Title: pvdM (Dipeptidase), Pseudomonas putida [Q88F85]

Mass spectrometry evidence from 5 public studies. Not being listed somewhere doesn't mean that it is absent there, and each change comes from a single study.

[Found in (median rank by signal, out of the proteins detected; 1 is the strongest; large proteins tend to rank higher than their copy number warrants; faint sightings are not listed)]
cultured cells — rank 1300 of 2600 (4 studies, 150 to 2400)

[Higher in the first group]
CRISPRi PP_0368+PP_0437 vs control strain, in Pseudomonas putida KT2440 CRISPRi strains engineered for isoprenol production: 9.3-fold (n=3)
CRISPRi PP_0368+PP_0751+PP_0812 vs control strain, in Pseudomonas putida KT2440 CRISPRi strains engineered for isoprenol production: 6.1-fold (n=3)
CRISPRi PP_0368+PP_0751+PP_0813 vs control strain, in Pseudomonas putida KT2440 CRISPRi strains engineered for isoprenol production: 12-fold (n=3)
CRISPRi PP_0368+PP_0751+PP_4189 vs control strain, in Pseudomonas putida KT2440 CRISPRi strains engineered for isoprenol production: 4-fold (n=3); this study has 8 more such comparisons
acetate vs glucose as sole carbon source, in rhamnolipid-producing Pseudomonas putida JAG1 (KT2440 derivative) cells grown in M9 mineral medium: 2.7-fold (n=5)

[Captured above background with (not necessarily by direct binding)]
PQQ2 probe vs native PQQ, in Pseudomonas putida KT2440 cells labeled in situ and enriched on streptavidin: quantified only in PQQ2 probe (n=4)
PQQ4 probe vs native PQQ, in Pseudomonas putida KT2440 cells labeled in situ and enriched on streptavidin: quantified only in PQQ4 probe (n=4)